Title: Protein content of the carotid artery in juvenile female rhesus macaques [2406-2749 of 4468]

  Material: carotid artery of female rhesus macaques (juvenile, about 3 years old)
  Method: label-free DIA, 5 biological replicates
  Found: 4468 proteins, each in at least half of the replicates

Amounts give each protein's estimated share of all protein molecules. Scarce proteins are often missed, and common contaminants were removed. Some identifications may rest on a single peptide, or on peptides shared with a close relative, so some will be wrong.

GALK2 (N-acetylgalactosamine kinase): 8.3 ppm; A0A1D5Q7E8: 8.3 ppm; ARPIN (Arpin): 8.3 ppm; EGK_01687 (40S ribosomal protein S25): 8.3 ppm, detected in 4 of 5; A0A1D5RGD0: 8.3 ppm; F7GLR3: 8.3 ppm; A0A1D5RHL4: 8.3 ppm; ERGIC1 (Endoplasmic reticulum-Golgi intermediate compartment protein): 8.3 ppm; NFS1 (Cysteine desulfurase): 8.3 ppm; GEM (GTP-binding protein): 8.3 ppm; PHGDH (D-3-phosphoglycerate dehydrogenase): 8.3 ppm; S100A13 (Protein S100-A13): 8.3 ppm; EGK_16371 (OTU deubiquitinase with linear linkage specificity): 8.3 ppm, detected in 4 of 5; NDUFB5 (NADH dehydrogenase [ubiquinone] 1 beta subcomplex subunit 5, mitochondrial): 8.3 ppm; GUCY1A1 (Guanylate cyclase soluble subunit alpha-1): 8.2 ppm; TBC1D17 (TBC1 domain family member 17): 8.2 ppm; A0A1D5Q6M9: 8.2 ppm; MFSD10 (Major facilitator superfamily domain-containing protein 10): 8.2 ppm; A0A1D5QL73: 8.2 ppm.
LOC717946 (U8 snoRNA-decapping enzyme): 8.2 ppm; TP53I3 (Quinone oxidoreductase PIG3 isoform 1): 8.2 ppm; PAPSS2 (3'-phosphoadenosine 5'-phosphosulfate synthase 2): 8.2 ppm; FAM82A2 (Regulator of microtubule dynamics protein 3): 8.2 ppm; AGO2 (Protein argonaute-2): 8.2 ppm; SEPHS1 (Selenide, water dikinase 1): 8.2 ppm; ARMCX1 (Armadillo repeat containing X-linked 1): 8.2 ppm; PTPRA (Receptor-type tyrosine-protein phosphatase alpha): 8.2 ppm; CCAR2 (Cell cycle and apoptosis regulator 2): 8.2 ppm; COX1 (Cytochrome c oxidase subunit 1): 8.2 ppm, detected in 4 of 5; BCAT2 (Branched-chain-amino-acid aminotransferase): 8.2 ppm; FABP3 (Fatty acid binding protein 3): 8.2 ppm; NECAP2 (NECAP endocytosis associated 2): 8.2 ppm; A0A1D5RL09: 8.2 ppm; CRYM (Ketimine reductase mu-crystallin): 8.2 ppm; HTATIP2 (Protein arginine N-methyltransferase 3): 8.2 ppm; DERA (Deoxyribose-phosphate aldolase): 8.1 ppm; SRP68 (Signal recognition particle subunit SRP68): 8.1 ppm; A0A1D5QA62: 8.1 ppm.
LOC711174 (Large ribosomal subunit protein eL21): 8.1 ppm; QKI (KH domain-containing RNA-binding protein QKI): 8.1 ppm; CBX3 (Chromobox 3): 8.1 ppm; TMLHE (Trimethyllysine dioxygenase, mitochondrial): 8.1 ppm; SHBG (Sex hormone-binding globulin): 8.1 ppm; S100B (Protein S100): 8.1 ppm, detected in 4 of 5; F7EVM9: 8.1 ppm; FHL5 (Four and a half LIM domains protein 5): 8.1 ppm; MRC1 (Macrophage mannose receptor 1): 8.1 ppm; SVIL (Supervillin): 8.1 ppm; PPL (Periplakin): 8.1 ppm; GMPR2 (GMP reductase): 8.1 ppm; BIN1 (Bridging integrator 1): 8 ppm; D2HGDH (D-2-hydroxyglutarate dehydrogenase, mitochondrial): 8 ppm; TMOD2 (Tropomodulin 2): 8 ppm; A0A1D5QNT4: 8 ppm; A0A1D5Q3R0: 8 ppm; LOC114677048 (trypsin): 8 ppm, detected in 4 of 5; ACTR10 (Actin-related protein 10): 8 ppm.
VPS4B (vesicle-fusing ATPase): 8 ppm; A0A1D5Q2E5: 8 ppm, detected in 4 of 5; PRPF8 (Pre-mRNA-processing-splicing factor 8): 8 ppm; MTX2 (Metaxin-2): 8 ppm; A0A1D5REJ0: 8 ppm; STRIP1 (Striatin-interacting protein 1): 8 ppm; F7G4E9: 8 ppm, detected in 4 of 5; EGK_14184 (Zinc finger CCCH-type antiviral protein 1): 8 ppm; A0A1D5QF89: 8 ppm; LHPP (Phospholysine phosphohistidine inorganic pyrophosphate phosphatase): 8 ppm; LOC695047 (Regulator of solute carriers 1): 8 ppm; MYO18B (Myosin XVIIIB): 8 ppm; SGTA (Small glutamine-rich tetratricopeptide repeat-containing protein alpha): 8 ppm; GNPDA1 (Glucosamine-6-phosphate isomerase): 8 ppm; ME3 (Malic enzyme): 7.9 ppm; DPY30 (Protein dpy-30 homolog): 7.9 ppm; F7AZF0: 7.9 ppm, detected in 3 of 5; ABHD10 (Palmitoyl-protein thioesterase ABHD10, mitochondrial): 7.9 ppm; ARF6 (ADP-ribosylation factor 6): 7.9 ppm.
W5QVR7 (Complement factor H-related 3-like protein): 7.9 ppm; GM2A (Ganglioside GM2 activator): 7.9 ppm; ZADH2 (15-oxoprostaglandin 13-reductase): 7.9 ppm; RGN (Regucalcin): 7.9 ppm; TXNRD2 (thioredoxin-disulfide reductase (NADPH)): 7.9 ppm; DNAJA1 (DnaJ homolog subfamily A member 1): 7.9 ppm; FECH (Ferrochelatase): 7.9 ppm; EGK_15513 (Afadin): 7.9 ppm; ABLIM3 (Actin binding LIM protein family member 3): 7.9 ppm; CHI3L1 (Chitinase-3-like protein 1): 7.9 ppm; EGK_18319 (F-actin cross-linking protein): 7.8 ppm; F7A9S3: 7.8 ppm; F7HU19 (Immunoglobulin kappa variable 4-1): 7.8 ppm, detected in 4 of 5; F6VVC2: 7.8 ppm; ADI1 (Acireductone dioxygenase): 7.8 ppm; MACROH2A2 (Core histone macro-H2A): 7.8 ppm; BOLA1 (BolA-like protein 1): 7.8 ppm; BOK (Bcl-2-related ovarian killer protein): 7.8 ppm, detected in 4 of 5; EGK_06490 (Lymphatic vessel endothelial hyaluronic acid receptor 1): 7.8 ppm.
GIT2 (GIT ArfGAP 2): 7.7 ppm; F6QAL8: 7.7 ppm; EGK_06982 (NLR family member X1): 7.7 ppm; UBE2D1 (CDGSH iron-sulfur domain-containing protein 1): 7.7 ppm; A0A1D5QGP4: 7.7 ppm, detected in 4 of 5; EGK_18699 (Mitochondrial peptide methionine sulfoxide reductase): 7.7 ppm; A0A1D5R3L5: 7.7 ppm; PTPN23 (Tyrosine-protein phosphatase non-receptor type 23): 7.7 ppm; CRISP3 (Cysteine rich secretory protein 3): 7.7 ppm, detected in 4 of 5; ALDH3A1 (Aldehyde dehydrogenase): 7.7 ppm; PPM1A (Protein phosphatase 1A): 7.7 ppm; ATP2A3 (Calcium-transporting ATPase): 7.7 ppm; PBDC1 (Polysaccharide biosynthesis domain containing 1): 7.7 ppm; G7NA88: 7.7 ppm; TMEM167A (Protein kish): 7.7 ppm; ABHD11 (sn-1-specific diacylglycerol lipase ABHD11): 7.7 ppm; F6RCZ5: 7.7 ppm; A0A1D5R8P4: 7.6 ppm, detected in 3 of 5; SF3A1 (Splicing factor 3A subunit 1): 7.6 ppm.
MATN2 (Matrilin-2): 7.6 ppm; F7G3M3: 7.6 ppm; NDE1 (NudE neurodevelopment protein 1): 7.6 ppm; SCAMP1 (Secretory carrier-associated membrane protein): 7.6 ppm; DRG2 (Developmentally-regulated GTP-binding protein 2): 7.6 ppm; HACD3 (Very-long-chain (3R)-3-hydroxyacyl-CoA dehydratase): 7.6 ppm; A0A1D5Q2F0: 7.6 ppm; PTER (N-acetyltaurine hydrolase): 7.6 ppm; ALOX5AP (Arachidonate 5-lipoxygenase-activating protein): 7.6 ppm, detected in 4 of 5; F7CYX8: 7.6 ppm, detected in 4 of 5; AP3B1 (AP-3 complex subunit beta): 7.6 ppm; A0A1D5QVV4: 7.6 ppm; CHPT1 (Cholinephosphotransferase 1): 7.6 ppm, detected in 4 of 5; AASS (Alpha-aminoadipic semialdehyde synthase, mitochondrial): 7.6 ppm, detected in 4 of 5; CRTAC1 (Cartilage acidic protein 1): 7.6 ppm; STX4 (Syntaxin-4): 7.6 ppm; GHITM (Growth hormone-inducible transmembrane protein): 7.6 ppm, detected in 4 of 5; WDR91 (WD repeat-containing protein 91): 7.6 ppm; MAP7D1 (MAP7 domain containing 1): 7.5 ppm.
COPZ2 (Coatomer subunit zeta): 7.5 ppm; PSMB7 (Proteasome subunit beta): 7.5 ppm; SHFL (Shiftless antiviral inhibitor of ribosomal frameshifting): 7.5 ppm, detected in 4 of 5; MIA3 (Transport and Golgi organization protein 1 homolog): 7.5 ppm; LAMTOR1 (Ragulator complex protein LAMTOR1): 7.5 ppm; PPP1R13L (Protein phosphatase 1 regulatory subunit 13 like): 7.5 ppm; CHMP1B (Charged multivesicular body protein 1b): 7.5 ppm, detected in 4 of 5; HNMT (Histamine N-methyltransferase): 7.5 ppm; TPPP (Tubulin polymerization-promoting protein): 7.5 ppm; F7GWY2: 7.5 ppm; GLYR1 (Cytokine-like nuclear factor N-PAC): 7.5 ppm; EGK_07544 (Reversion-inducing cysteine-rich protein with Kazal motifs): 7.5 ppm; RAB3GAP2 (RAB3 GTPase activating non-catalytic protein subunit 2): 7.5 ppm; HUWE1 (E3 ubiquitin-protein ligase HUWE1): 7.5 ppm; PTPMT1 (Phosphatidylglycerophosphatase and protein-tyrosine phosphatase 1): 7.5 ppm, detected in 4 of 5; FYCO1 (FYVE and coiled-coil domain-containing protein 1): 7.5 ppm; FSTL1 (Follistatin-related protein 1): 7.5 ppm; GIPC3 (GIPC PDZ domain containing family member 3): 7.5 ppm, detected in 4 of 5; STAR (U6 snRNA-associated Sm-like protein LSm1): 7.5 ppm.
F7BZB2: 7.4 ppm; DAAM2 (Dishevelled associated activator of morphosis 2): 7.4 ppm; EGK_00555 (ADP-ribosylhydrolase ARH3): 7.4 ppm; MESD (LRP chaperone MESD): 7.4 ppm; AFAP1 (Actin filament-associated protein 1): 7.4 ppm; A0A1D5QV23: 7.4 ppm; A0A1D5R3E6: 7.4 ppm; PARP3 (Poly [ADP-ribose] polymerase): 7.4 ppm; EIF2B3 (Translation initiation factor eIF2B subunit gamma): 7.4 ppm; ACACB (acetyl-CoA carboxylase): 7.4 ppm; F6ZJ34: 7.4 ppm; A0A1D5QTJ0: 7.4 ppm; LANCL2 (LanC-like protein 2): 7.4 ppm; A0A1D5QJY8: 7.4 ppm, detected in 4 of 5; PPP2R5A (Serine/threonine-protein phosphatase 2A 56 kDa regulatory subunit): 7.3 ppm; IGF2 (Insulin-like growth factor 2): 7.3 ppm; SYNE1 (Nesprin-1 isoform 1): 7.3 ppm; CDC42BPB (Serine/threonine-protein kinase MRCK beta): 7.3 ppm; UAP1 (UDP-N-acetylhexosamine pyrophosphorylase): 7.3 ppm.
NFIX (Nuclear factor 1): 7.3 ppm; CD2AP (CD2 associated protein): 7.3 ppm; GSTA4 (glutathione transferase): 7.3 ppm; TRNT1 (CCA tRNA nucleotidyltransferase 1, mitochondrial): 7.3 ppm; C8B (Complement component C8 beta chain): 7.3 ppm; A0A1D5QY25: 7.3 ppm; A0A1D5QGW3: 7.3 ppm; NEK9 (Serine/threonine-protein kinase Nek9): 7.3 ppm; ABCD3 (ATP-binding cassette sub-family D member 3): 7.3 ppm; PPM1F (Protein phosphatase 1F): 7.3 ppm; TOP2B (DNA topoisomerase 2): 7.3 ppm; CFHR2 (Complement factor H related 5): 7.3 ppm; PLSCR4 (Phospholipid scramblase): 7.3 ppm; CARM1 (Histone-arginine methyltransferase CARM1): 7.3 ppm; EGK_18009 (Protein arginine N-methyltransferase 5): 7.3 ppm; A0A1D5QD48: 7.3 ppm; EIF3H (Eukaryotic translation initiation factor 3 subunit H): 7.3 ppm; CD93 (Complement component C1q receptor): 7.2 ppm; TJP2 (Tight junction protein 2): 7.2 ppm.
AP1M1 (AP-1 complex subunit mu-1): 7.2 ppm; ENOPH1 (Enolase-phosphatase E1): 7.2 ppm; A0A1D5QNY9: 7.2 ppm, detected in 4 of 5; ESAM (Endothelial cell-selective adhesion molecule): 7.2 ppm, detected in 4 of 5; TIMM44 (Mitochondrial import inner membrane translocase subunit TIM44): 7.2 ppm; F6YNU9: 7.2 ppm; A0A1D5R3P8: 7.2 ppm; STXBP6 (Syntaxin-binding protein 6): 7.2 ppm, detected in 4 of 5; RHOB (Rho-related GTP-binding protein RhoB): 7.2 ppm; F7GLL7: 7.2 ppm; SF3B4 (Splicing factor 3B subunit 4): 7.2 ppm, detected in 4 of 5; CRBN (Protein cereblon): 7.2 ppm; F6ZD52: 7.2 ppm; RABGGTA (Geranylgeranyl transferase type-2 subunit alpha): 7.2 ppm; A0A1D5QB22: 7.2 ppm; EGK_02109 (Nidogen-1): 7.2 ppm, detected in 4 of 5; PSMB5 (Proteasome subunit beta): 7.2 ppm; EGK_06975 (Vacuolar protein sorting-associated protein 11 homolog): 7.2 ppm; FERMT3 (FERM domain containing kindlin 3): 7.2 ppm.
HCFC2 (Host cell factor 2): 7.2 ppm, detected in 4 of 5; CD163 (Scavenger receptor cysteine-rich type 1 protein M130): 7.2 ppm; ANKFY1 (Rabankyrin-5): 7.2 ppm; INF2 (Inverted formin-2): 7.2 ppm; DHRS11 (Dehydrogenase/reductase SDR family member 11): 7.1 ppm; A8CZ27 (Coagulation factor IX): 7.1 ppm, detected in 4 of 5; ICMT (Protein-S-isoprenylcysteine O-methyltransferase): 7.1 ppm; USP15 (Ubiquitin carboxyl-terminal hydrolase): 7.1 ppm; A0A1D5Q7D1: 7.1 ppm; CTBP1 (C-terminal-binding protein 1): 7.1 ppm; F7FPV8 (Kringle domain-containing protein): 7.1 ppm, detected in 4 of 5; A0A1D5Q8Z6: 7.1 ppm; F6TZC2: 7.1 ppm; NUDT21 (Cleavage and polyadenylation specificity factor subunit 5): 7.1 ppm; NAGA (Alpha-galactosidase): 7.1 ppm; SEC23IP (SEC23-interacting protein): 7.1 ppm; EGK_15610 (Adhesion G protein-coupled receptor A3): 7.1 ppm; A0A1D5QBZ3: 7.1 ppm; EGK_02484 (E3 ubiquitin-protein ligase): 7.1 ppm.
KYAT3 (Kynurenine--oxoglutarate transaminase 3): 7.1 ppm; TSPAN9 (Tetraspanin-9): 7.1 ppm; RAB8A (small monomeric GTPase): 7.1 ppm; F6VAQ6: 7.1 ppm; CCDC22 (Coiled-coil domain-containing protein 22): 7.1 ppm; WDR13 (WD repeat-containing protein 13): 7.1 ppm; BAX (Apoptosis regulator BAX): 7 ppm; PRPF3 (U4/U6 small nuclear ribonucleoprotein Prp3): 7 ppm, detected in 3 of 5; EGK_04325 (RILP-like protein 1): 7 ppm; F7H5B5: 7 ppm; EGK_12465 (Periplakin): 7 ppm, detected in 4 of 5; TIAL1 (Nucleolysin TIAR): 7 ppm; F6WR25: 7 ppm; A0A1D5QCF9: 7 ppm; F7HRG6: 7 ppm; GDAP1 (Ganglioside-induced differentiation-associated protein 1): 7 ppm, detected in 4 of 5; CASK (Peripheral plasma membrane protein CASK): 7 ppm; STRBP (Spermatid perinuclear RNA-binding protein): 7 ppm; PPP5C (Serine/threonine-protein phosphatase): 7 ppm.
F6RJP2: 7 ppm; PTPRF (Receptor-type tyrosine-protein phosphatase F): 7 ppm; PSMB3 (Proteasome subunit beta): 7 ppm; CD248 (Endosialin): 7 ppm; TBC1D13 (TBC1 domain family member 13): 7 ppm; HRCT1 (Histidine rich carboxyl terminus 1): 7 ppm; TMEM160 (Transmembrane protein 160): 7 ppm; A0A1D5QD61: 7 ppm; LSM12 (LSM12 homolog): 6.9 ppm, detected in 4 of 5; F7G8J6: 6.9 ppm; PNN (Pinin): 6.9 ppm; F6W8L6: 6.9 ppm; HGFAC (Hepatocyte growth factor activator serine protease): 6.9 ppm; DENND2B (DENN domain containing 2B): 6.9 ppm; MIEN1 (Migration and invasion enhancer 1): 6.9 ppm; EGK_18377 (Iron-sulfur cluster assembly 2 homolog, mitochondrial): 6.9 ppm, detected in 3 of 5; F6U213: 6.9 ppm; PRKAR2B (Protein kinase cAMP-dependent type II regulatory subunit beta): 6.9 ppm; A0A1D5QKP3: 6.9 ppm.
THRAP3 (Thyroid hormone receptor associated protein 3): 6.9 ppm; A0A1D5R823: 6.9 ppm; SIRT5 (NAD-dependent protein deacylase sirtuin-5, mitochondrial): 6.9 ppm, detected in 4 of 5; FAHD1 (Oxaloacetate tautomerase FAHD1, mitochondrial): 6.9 ppm; A0A1D5Q4S4: 6.8 ppm, detected in 4 of 5; C1R (Complement C1r subcomponent): 6.8 ppm; PNPO (Pyridoxine-5'-phosphate oxidase): 6.8 ppm, detected in 4 of 5; EGK_06622 (E3 ubiquitin-protein ligase TRIM21): 6.8 ppm, detected in 4 of 5; SMARCA2 (SWI/SNF related, matrix associated, actin dependent regulator of chromatin, subfamily a, member 2): 6.8 ppm; PRPS1 (Ribose-phosphate pyrophosphokinase 1): 6.8 ppm; CAD (Carbamoyl-phosphate synthetase 2, aspartate transcarbamylase, and dihydroorotase): 6.8 ppm; F6XVV5: 6.8 ppm; PDXK (Pyridoxal kinase): 6.8 ppm; ARHGEF25 (Rho guanine nucleotide exchange factor 25): 6.8 ppm; C12orf23 (Transmembrane protein 263): 6.8 ppm; PPT1 (Palmitoyl-protein thioesterase 1): 6.8 ppm; AKAP1 (A-kinase anchor protein 1, mitochondrial): 6.8 ppm, detected in 4 of 5; STEAP3 (STEAP3 metalloreductase): 6.8 ppm; PLXDC2 (Plexin domain containing 2): 6.8 ppm.
Q9BDZ0 (Elastin): 6.8 ppm; AFAP1L2 (Actin filament-associated protein 1-like 2): 6.8 ppm; SMC3 (Structural maintenance of chromosomes protein): 6.8 ppm; MTCP1NB (Cx9C motif-containing protein 4): 6.8 ppm; PSMD10 (26S proteasome non-ATPase regulatory subunit 10): 6.7 ppm; RAB3C (Ras-related protein Rab-3): 6.7 ppm, detected in 4 of 5; HRAS (small monomeric GTPase): 6.7 ppm; EGK_07119 (Isobutyryl-CoA dehydrogenase, mitochondrial): 6.7 ppm; F6V265: 6.7 ppm; A0A1D5R483: 6.7 ppm; MYCBP (MYC binding protein): 6.7 ppm; ATG7 (Ubiquitin-like modifier-activating enzyme ATG7): 6.7 ppm; EPB41L1 (Erythrocyte membrane protein band 4.1 like 1): 6.7 ppm; AUH (AU RNA binding methylglutaconyl-CoA hydratase): 6.7 ppm, detected in 4 of 5; ARPP19 (cAMP-regulated phosphoprotein 19): 6.7 ppm, detected in 4 of 5; PLOD3 (procollagen-lysine 5-dioxygenase): 6.7 ppm; ZC2HC1A (Zinc finger C2HC domain-containing protein 1A): 6.7 ppm; TBCC (Tubulin-specific chaperone C): 6.7 ppm; A0A1D5RAS0: 6.7 ppm.
A0A1D5R5H5: 6.7 ppm; SMC1A (Structural maintenance of chromosomes protein): 6.6 ppm; F7HIR8: 6.6 ppm; TTC38 (Tetratricopeptide repeat protein 38): 6.6 ppm; Mamu-DRA1 (MHC class II antigen): 6.6 ppm; RBM39 (RNA binding motif protein 39): 6.6 ppm; PLSCR3 (Phospholipid scramblase): 6.6 ppm; A0A1D5RJD8: 6.6 ppm, detected in 4 of 5; M6PR (Cation-dependent mannose-6-phosphate receptor): 6.6 ppm; DDX19A (RNA helicase): 6.6 ppm; STX16 (Aminopeptidase like 1): 6.6 ppm; TTC1 (Tetratricopeptide repeat protein 1): 6.6 ppm; A0A1D5RBP3: 6.6 ppm; LRRC40 (Leucine-rich repeat-containing protein 40): 6.6 ppm; A0A1D5QWA3: 6.6 ppm; EGK_05904 (Large ribosomal subunit protein bL21m): 6.6 ppm, detected in 4 of 5; EGK_00358 (Leucine zipper protein 1): 6.6 ppm; GFPT1 (Glutamine--fructose-6-phosphate aminotransferase [isomerizing] 1): 6.6 ppm; F7H4Z9: 6.6 ppm, detected in 4 of 5.
TIMM10 (Mitochondrial import inner membrane translocase subunit): 6.6 ppm, detected in 3 of 5; LOC114669773 (Alpha-amylase): 6.6 ppm; ABAT (4-aminobutyrate aminotransferase): 6.6 ppm; NISCH (Nischarin): 6.6 ppm; PLA2G2A (Phospholipase A2): 6.6 ppm; F6VB85: 6.6 ppm; CASP3 (Caspase-3): 6.5 ppm; ADIC (Complement C1q subcomponent subunit A): 6.5 ppm; SNAP23 (Synaptosomal-associated protein): 6.5 ppm; LSS (Terpene cyclase/mutase family member): 6.5 ppm, detected in 4 of 5; GCLM (Glutamate--cysteine ligase regulatory subunit): 6.5 ppm; USP39 (ubiquitinyl hydrolase 1): 6.5 ppm, detected in 4 of 5; EGK_14547 (Testicular H1 histone): 6.5 ppm, detected in 4 of 5; A0A1D5RDG2: 6.5 ppm, detected in 4 of 5; NAE1 (NEDD8-activating enzyme E1 regulatory subunit): 6.5 ppm; F7H5T4: 6.5 ppm; SBDS (Ribosome maturation protein SBDS): 6.5 ppm; ECSIT (Evolutionarily conserved signaling intermediate in Toll pathway, mitochondrial): 6.5 ppm, detected in 4 of 5; TRAPPC1 (Potassium voltage-gated channel subfamily A regulatory beta subunit 3): 6.5 ppm.
LOC100430319 (PZP alpha-2-macroglobulin like): 6.5 ppm; NFKB1 (Nuclear factor NF-kappa-B p105 subunit): 6.5 ppm.